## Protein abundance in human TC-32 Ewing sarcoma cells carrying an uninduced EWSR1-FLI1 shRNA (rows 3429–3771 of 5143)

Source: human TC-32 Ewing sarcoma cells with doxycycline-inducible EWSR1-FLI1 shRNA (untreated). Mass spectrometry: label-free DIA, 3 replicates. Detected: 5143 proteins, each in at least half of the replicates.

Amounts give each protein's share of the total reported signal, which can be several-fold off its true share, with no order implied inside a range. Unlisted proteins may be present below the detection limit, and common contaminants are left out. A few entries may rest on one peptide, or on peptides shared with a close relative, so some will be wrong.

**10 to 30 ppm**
Protein AATF (AATF); Abl interactor 2 (ABI2); Actin-binding LIM protein 1 (ABLIM1); Acyl-coenzyme A thioesterase 8 (ACOT8); Adenylosuccinate synthetase isozyme 1 (ADSS1); 1-acyl-sn-glycerol-3-phosphate acyltransferase alpha (AGPAT1); Agrin (AGRN); A-kinase anchor protein 17A (AKAP17A); Aldehyde dehydrogenase X, mitochondrial (ALDH1B1); APC membrane recruitment protein 2 (AMER2); AMP deaminase 3 (AMPD3); Anillin (ANLN); ADP-ribosylation factor GTPase-activating protein 3 (ARFGAP3); Arfaptin-2 (ARFIP2); Rho guanine nucleotide exchange factor 10 (ARHGEF10); AT-rich interactive domain-containing protein 1B (ARID1B); AT-rich interactive domain-containing protein 2 (ARID2); Armadillo repeat-containing protein 8 (ARMC8); Histone chaperone ASF1B (ASF1B).
ATPase family AAA domain-containing protein 3B (ATAD3B); Beclin 1-associated autophagy-related key regulator (ATG14); Autophagy-related protein 9A (ATG9A); ATP synthase F(1) complex subunit delta, mitochondrial (ATP5F1D); V-type proton ATPase 116 kDa subunit a 2 (ATP6V0A2); Lipid droplet-regulating VLDL assembly factor AUP1 (AUP1); Beta-1,3-glucosyltransferase (B3GLCT); 2-oxoisovalerate dehydrogenase subunit beta, mitochondrial (BCKDHB); RecQ-like DNA helicase BLM (BLM); Bromodomain-containing protein 1 (BRD1); 18S rRNA (guanine-N(7))-methyltransferase (BUD23); Coiled-coil domain-containing protein 12 (CCDC12); Coiled-coil domain-containing protein 43 (CCDC43); Cyclin-T1 (CCNT1); Leukocyte surface antigen CD47 (CD47); CD63 antigen (CD63); CDP-diacylglycerol--inositol 3-phosphatidyltransferase (CDIPT); Cyclin-dependent kinase 12 (CDK12); Threonylcarbamoyladenosine tRNA methylthiotransferase (CDKAL1).
Choline/ethanolaminephosphotransferase 1 (CEPT1); Protein CIP2A (CIP2A); CDGSH iron-sulfur domain-containing protein 2 (CISD2); H(+)/Cl(-) exchange transporter 3 (CLCN3); Calmegin (CLGN); Clathrin heavy chain 2 (CLTCL1); N-acylneuraminate cytidylyltransferase (CMAS); UMP-CMP kinase 2, mitochondrial (CMPK2); Cap-specific mRNA (nucleoside-2'-O-)-methyltransferase 1 (CMTR1); Centriolin (CNTRL); Cytochrome c oxidase assembly factor 3 homolog, mitochondrial (COA3); Copine-8 (CPNE8); Cleavage and polyadenylation specificity factor subunit 4 (CPSF4); Carnitine O-acetyltransferase (CRAT); CTD small phosphatase-like protein 2 (CTDSPL2); Catenin alpha-2 (CTNNA2); Cytoplasmic FMR1-interacting protein 2 (CYFIP2); Cytochrome P450 7B1 (CYP7B1); CXXC motif containing zinc binding protein (CZIB).
Death domain-associated protein 6 (DAXX); Putative hydrolase DDAH2 (DDAH2); DNA damage-binding protein 2 (DDB2); Triacylglycerol hydrolase DDHD2 (DDHD2); Probable ATP-dependent RNA helicase DDX41 (DDX41); DENN domain-containing protein 2A (DENND2A); Diacylglycerol kinase alpha (DGKA); Dehydrogenase/reductase SDR family member 7B (DHRS7B); Probable ATP-dependent RNA helicase DHX40 (DHX40); Putative ATP-dependent RNA helicase DHX57 (DHX57); Disks large homolog 2 (DLG2); Distal membrane-arm assembly complex protein 1 (DMAC1); DnaJ homolog subfamily B member 12 (DNAJB12); DnaJ homolog subfamily C member 3 (DNAJC3); Protein dpy-30 homolog (DPY30); Protein Dr1 (DR1); Dual specificity protein phosphatase 23 (DUSP23); Segment polarity protein dishevelled homolog DVL-2 (DVL2); Dynein light chain 2, cytoplasmic (DYNLL2).
Dynein light chain roadblock-type 1 (DYNLRB1); Eukaryotic translation initiation factor 1A, X-chromosomal (EIF1AX); eIF-2-alpha kinase GCN2 (EIF2AK4); EARP and GARP complex-interacting protein 1 (EIPR1); Epsin-1 (EPN1); Electron transfer flavoprotein-ubiquinone oxidoreductase, mitochondrial (ETFDH); Histone-lysine N-methyltransferase EZH2 (EZH2); Protein FAM76A (FAM76A); Protocadherin Fat 1 (FAT1); Fermitin family homolog 3 (FERMT3); Leucine-rich repeat transmembrane protein FLRT2 (FLRT2); FLYWCH family member 2 (FLYWCH2); Formin-binding protein 4 (FNBP4); tRNA (cytidine(32)/guanosine(34)-2'-O)-methyltransferase (FTSJ1); Guanylate-binding protein 1 (GBP1); Golgi to ER traffic protein 4 homolog (GET4); GH3 domain-containing protein (GHDC); Glomulin (GLMN); Glycolipid transfer protein (GLTP).
Cytokine-like nuclear factor N-PAC (GLYR1); GEM-interacting protein (GMIP); Guanine nucleotide-binding protein G(i) subunit alpha-1 (GNAI1); Guanine nucleotide-binding protein G(s) subunit alpha isoforms XLas (GNAS); Golgin subfamily A member 5 (GOLGA5); Vesicle transport protein GOT1B (GOLT1B); Golgi-associated PDZ and coiled-coil motif-containing protein (GOPC); G-protein-signaling modulator 1 (GPSM1); Phospholipid hydroperoxide glutathione peroxidase GPX4 (GPX4); Probable glutathione peroxidase 8 (GPX8); Beta-adrenergic receptor kinase 1 (GRK2); Glycogen synthase kinase-3 alpha (GSK3A); General transcription factor IIE subunit 1 (GTF2E1); General transcription factor IIH subunit 3 (GTF2H3); General transcription factor 3C polypeptide 3 (GTF3C3); General transcription factor 3C polypeptide 5 (GTF3C5); GTP-binding protein 10 (GTPBP10); Histone H1.2 (H1-2); Intracellular hyaluronan-binding protein 4 (HABP4).
Histidine--tRNA ligase, mitochondrial (HARS2); Haloacid dehalogenase-like hydrolase domain-containing protein 2 (HDHD2); HLA class I histocompatibility antigen, alpha chain G (HLA-G); 4-hydroxyphenylpyruvate dioxygenase-like protein (HPDL); Histone PARylation factor 1 (HPF1); HCLS1-binding protein 3 (HS1BP3); Heparan-sulfate 6-O-sulfotransferase 2 (HS6ST2); Inactive hydroxysteroid dehydrogenase-like protein 1 (HSDL1); Heat shock 70 kDa protein 13 (HSPA13); Isoamyl acetate-hydrolyzing esterase 1 homolog (IAH1); Intercellular adhesion molecule 3 (ICAM3); Immediate early response 3-interacting protein 1 (IER3IP1); Interferon-induced 35 kDa protein (IFI35); Interferon-induced protein with tetratricopeptide repeats 5 (IFIT5); Interferon-induced transmembrane protein 3 (IFITM3); Intraflagellar transport protein 172 homolog (IFT172); Intraflagellar transport protein 88 homolog (IFT88); Immunoglobulin superfamily member 8 (IGSF8); Integrator complex subunit 13 (INTS13).
Interferon regulatory factor 2-binding protein 1 (IRF2BP1); E3 ubiquitin-protein ligase Itchy homolog (ITCH); Integrin beta-5 (ITGB5); Katanin p80 WD40 repeat-containing subunit B1 (KATNB1); Kelch repeat and BTB domain-containing protein 11 (KBTBD11); E3 ubiquitin-protein ligase KCMF1 (KCMF1); Kinesin-like protein KIF20A (KIF20A); Kin of IRRE-like protein 1 (KIRREL1); Kelch domain-containing protein 3 (KLHDC3); Histone-lysine N-methyltransferase 2B (KMT2B); L-2-hydroxyglutarate dehydrogenase, mitochondrial (L2HGDH); Leukocyte receptor cluster member 9 (LENG9); LIM domain-containing protein 1 (LIMD1); Lethal(2) giant larvae protein homolog 1 (LLGL1); Protein LLP homolog (LLPH); Leucine-rich repeat-containing protein 57 (LRRC57); E3 ubiquitin-protein ligase LRSAM1 (LRSAM1); Leucine zipper protein 1 (LUZP1); Lysosomal-trafficking regulator (LYST).
Protein mab-21-like 4 (MAB21L4); E3 ubiquitin-protein transferase MAEA (MAEA); Dolichyl-diphosphooligosaccharide--protein glycosyltransferase subunit MAGT1 (MAGT1); Mitogen-activated protein kinase 9 (MAPK9); MAP/microtubule affinity-regulating kinase 3 (MARK3); Malonyl-CoA-acyl carrier protein transacylase, mitochondrial (MCAT); MTOR-associated protein MEAK7 (MEAK7); Mediator of RNA polymerase II transcription subunit 1 (MED1); Menin (MEN1); tRNA (guanine-N(7)-)-methyltransferase (METTL1); Methylated-DNA--protein-cysteine methyltransferase (MGMT); Multimerin-2 (MMRN2); Mortality factor 4-like protein 1 (MORF4L1); Large ribosomal subunit protein bL34m (MRPL34); Large ribosomal subunit protein bL35m (MRPL35); Large ribosomal subunit protein mL55 (MRPL55); DNA mismatch repair protein Msh3 (MSH3); NADH-ubiquinone oxidoreductase chain 3 (MT-ND3); Myotubularin-related protein 9 (MTMR9).
Myotrophin (MTPN); Protein MTSS 2 (MTSS2); Mevalonate kinase (MVK); Major vault protein (MVP); Myosin regulatory light chain 12A (MYL12A); N-alpha-acetyltransferase 30 (NAA30); N-alpha-acetyltransferase 35, NatC auxiliary subunit (NAA35); NGFI-A-binding protein 2 (NAB2); Asparaginyl-tRNA synthetase (NARS2); NBAS subunit of NRZ tethering complex (NBAS); Condensin-2 complex subunit G2 (NCAPG2); Nuclear receptor coactivator 7 (NCOA7); Nuclear receptor corepressor 1 (NCOR1); Neuronal calcium sensor 1 (NCS1); NADH dehydrogenase [ubiquinone] 1 alpha subcomplex subunit 11 (NDUFA11); NADH dehydrogenase [ubiquinone] 1 alpha subcomplex subunit 5 (NDUFA5); NADH dehydrogenase [ubiquinone] 1 alpha subcomplex assembly factor 3 (NDUFAF3); NADH dehydrogenase [ubiquinone] 1 alpha subcomplex assembly factor 4 (NDUFAF4); Neudesin (NENF).
Neogenin (NEO1); NF-kappa-B inhibitor beta (NFKBIB); Nucleoside diphosphate kinase, mitochondrial (NME4); N-myc-interactor (NMI); NPC intracellular cholesterol transporter 1 (NPC1); Neuroplastin (NPTN); Ribosyldihydronicotinamide dehydrogenase [quinone] (NQO2); Histone-lysine N-methyltransferase NSD2 (NSD2); Cytosolic 5'-nucleotidase 3A (NT5C3A); NudC domain-containing protein 2 (NUDCD2); Acyl-coenzyme A diphosphatase NUDT19 (NUDT19); Numb-like protein (NUMBL); Protein odr-4 homolog (ODR4); Origin recognition complex subunit 4 (ORC4); Protein kinase C and casein kinase substrate in neurons protein 3 (PACSIN3); Protein PALS2 (PALS2); Protein PAT1 homolog 1 (PATL1); Protein PAXX (PAXX); Pterin-4-alpha-carbinolamine dehydratase (PCBD1).
Programmed cell death protein 2-like (PDCD2L); [Pyruvate dehydrogenase [acetyl-transferring]]-phosphatase 1, mitochondrial (PDP1); Peroxisomal membrane protein PEX14 (PEX14); Phosphorylated adapter RNA export protein (PHAX); Phosphorylase b kinase regulatory subunit beta (PHKB); Pleckstrin homology-like domain family B member 1 (PHLDB1); Patatin-like phospholipase domain-containing protein 6 (PNPLA6); DNA polymerase beta (POLB); DNA-directed RNA polymerase, mitochondrial (POLRMT); Peptidyl-prolyl cis-trans isomerase F, mitochondrial (PPIF); Peptidyl-prolyl cis-trans isomerase-like 3 (PPIL3); Serine/threonine-protein phosphatase 6 regulatory subunit 2 (PPP6R2); Proline-rich protein PRCC (PRCC); Protein arginine N-methyltransferase 3 (PRMT3); Protein arginine N-methyltransferase 8 (PRMT8); Pre-mRNA-splicing factor 38A (PRPF38A); Protein PRRC2B (PRRC2B); Paired mesoderm homeobox protein 1 (PRRX1); Protein prune homolog 2 (PRUNE2).
Presenilin-1 (PSEN1); PSME3-interacting protein (PSME3IP1); Prostaglandin F2 receptor negative regulator (PTGFRN); Prostacyclin synthase (PTGIS); Tyrosine-protein phosphatase non-receptor type 14 (PTPN14); Receptor-type tyrosine-protein phosphatase beta (PTPRB); Receptor-type tyrosine-protein phosphatase S (PTPRS); Pseudouridine-5'-phosphatase (PUDP); Transcriptional regulator protein Pur-beta (PURB); Ras GTPase-activating protein 1 (RASA1); Probable RNA-binding protein 19 (RBM19); RNA-binding protein 42 (RBM42); E3 ubiquitin-protein ligase RBX1 (RBX1); RNA 3'-terminal phosphate cyclase-like protein (RCL1); Retinol dehydrogenase 14 (RDH14); MHC class II regulatory factor RFX1 (RFX1); DNA-binding protein RFX5 (RFX5); Mitochondrial Rho GTPase 1 (RHOT1); E3 ubiquitin-protein ligase RING1 (RING1).
Serine/threonine-protein kinase RIO1 (RIOK1); Ribosomal oxygenase 2 (RIOX2); Reactive oxygen species modulator 1 (ROMO1); Retinoid isomerohydrolase (RPE65); Ribonuclease P protein subunit p40 (RPP40); Ribosomal protein eS27-like (RPS27L); Ribosomal protein S6 kinase alpha-3 (RPS6KA3); Histone deacetylase complex subunit SAP130 (SAP130); Myotubularin-related protein 5 (SBF1); Scavenger receptor class B member 1 (SCARB1); Retinoid-inducible serine carboxypeptidase (SCPEP1); Sentrin-specific protease 3 (SENP3); Plasminogen activator inhibitor 1 (SERPINE1); Histone-lysine N-methyltransferase SETD7 (SETD7); Vesicle transport protein SFT2B (SFT2D2); SH3 domain-containing protein 19 (SH3D19); NAD-dependent protein deacetylase sirtuin-1 (SIRT1); Mitochondrial carnitine/acylcarnitine carrier protein (SLC25A20); Equilibrative nucleoside transporter 1 (SLC29A1).
Choline transporter-like protein 1 (SLC44A1); Nonsense-mediated mRNA decay factor SMG5 (SMG5); Protein-lysine N-trimethyltransferase SMYD5 (SMYD5); Sorting nexin-4 (SNX4); Spindlin-1 (SPIN1); 28S rRNA (uridine-N(3))-methyltransferase (SPOUT1); Proto-oncogene tyrosine-protein kinase Src (SRC); Polyprenal reductase (SRD5A3); SLIT-ROBO Rho GTPase-activating protein 1 (SRGAP1); Stathmin-2 (STMN2); Syntaxin-16 (STX16); Syntaxin-5 (STX5); SUN domain-containing ossification factor (SUCO); Small ubiquitin-related modifier 1 (SUMO1); Polycomb protein SUZ12 (SUZ12); Synaptopodin-2 (SYNPO2); Synaptoporin (SYNPR); Synergin gamma (SYNRG); Transforming acidic coiled-coil-containing protein 1 (TACC1).
Transforming acidic coiled-coil-containing protein 3 (TACC3); TATA box-binding protein-associated factor RNA polymerase I subunit A (TAF1A); Transgelin (TAGLN); Tax1-binding protein 3 (TAX1BP3); TBC1 domain family member 8B (TBC1D8B); Protein timeless homolog (TIMELESS); Mitochondrial import inner membrane translocase subunit Tim21 (TIMM21); Transmembrane emp24 domain-containing protein 4 (TMED4); Transmembrane protein 11, mitochondrial (TMEM11); Transmembrane protein 192 (TMEM192); Transmembrane protein 230 (TMEM230); Transmembrane protein 263 (TMEM263); Transmembrane protein 41B (TMEM41B); Thiol S-methyltransferase TMT1A (TMT1A); Tumor necrosis factor receptor superfamily member 10B (TNFRSF10B); Toll-interacting protein (TOLLIP); Mitochondrial import receptor subunit TOM7 homolog (TOMM7); DNA topoisomerase 3-beta-1 (TOP3B); TraB domain-containing protein (TRABD).
Transcriptional-regulating factor 1 (TRERF1); Tripartite motif-containing protein 2 (TRIM2); E3 ubiquitin-protein ligase TRIM21 (TRIM21); E3 ubiquitin-protein ligase TRIM56 (TRIM56); E3 ubiquitin-protein ligase TRIM71 (TRIM71); tRNA-splicing endonuclease subunit Sen15 (TSEN15); Thiosulfate sulfurtransferase (TST); Tetratricopeptide repeat protein 27 (TTC27); TELO2-interacting protein 1 homolog (TTI1); Thioredoxin domain-containing protein 9 (TXNDC9); UDP-N-acetylhexosamine pyrophosphorylase-like protein 1 (UAP1L1); Ubiquitin-conjugating enzyme E2 H (UBE2H); Ubiquitin-like protein 5 (UBL5); Ubiquitin carboxyl-terminal hydrolase 48 (USP48); U3 small nucleolar RNA-associated protein 15 homolog (UTP15); U3 small nucleolar RNA-associated protein 6 homolog (UTP6); Deubiquitinating protein VCPIP1 (VCPIP1); Vascular endothelial zinc finger 1 (VEZF1); Vitamin K epoxide reductase complex subunit 1 (VKORC1).
Vacuolar ATPase assembly integral membrane protein VMA21 (VMA21); Vacuolar protein sorting-associated protein 33B (VPS33B); Actin-binding protein WASF1 (WASF1); Actin-binding protein WASF2 (WASF2); Actin nucleation-promoting factor WASL (WASL); WW domain-binding protein 2 (WBP2); pre-mRNA 3' end processing protein WDR33 (WDR33); WD repeat-containing protein 81 (WDR81); WAS/WASL-interacting protein family member 2 (WIPF2); ATPase WRNIP1 (WRNIP1); Protein YIPF6 (YIPF6); Zinc finger CCCH domain-containing protein 13 (ZC3H13); Zinc finger CCCH domain-containing protein 7A (ZC3H7A); Zinc finger CCCH-type antiviral protein 1-like (ZC3HAV1L); Zinc finger C3HC-type protein 1 (ZC3HC1); Zinc finger CCHC domain-containing protein 3 (ZCCHC3); E3 ubiquitin-protein ligase ZFP91 (ZFP91); Zinc finger protein 277 (ZNF277); Zinc finger protein 706 (ZNF706).
Zinc finger HIT domain-containing protein 2 (ZNHIT2).